**Capza3, F-actin-capping protein subunit alpha-3, Rattus norvegicus**

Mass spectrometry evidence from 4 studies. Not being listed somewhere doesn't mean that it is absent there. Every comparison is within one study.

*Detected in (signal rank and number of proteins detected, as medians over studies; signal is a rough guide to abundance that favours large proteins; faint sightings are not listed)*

• testis  #1700 of 2900 (2 studies, 1500 to 1800)
• skeletal muscle  #2000 of 3400 (1 study)
• kidney  #3200 of 5100 (1 study)
• lung  #3600 of 5100 (1 study)

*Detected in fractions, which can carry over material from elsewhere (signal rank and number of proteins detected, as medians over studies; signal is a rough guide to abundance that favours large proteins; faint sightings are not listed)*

• spermatids, manchette  #120 of 1700 (1 study)

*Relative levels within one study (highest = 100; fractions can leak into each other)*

• skeletal muscle 100, kidney 55, lung 44, testis 26

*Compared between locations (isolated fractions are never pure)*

• leg muscle vs kidney [Rattus norvegicus]: 2x higher (n=4)
• testis vs liver, both fresh frozen [Rattus norvegicus]: quantified only in testis frozen (n=4)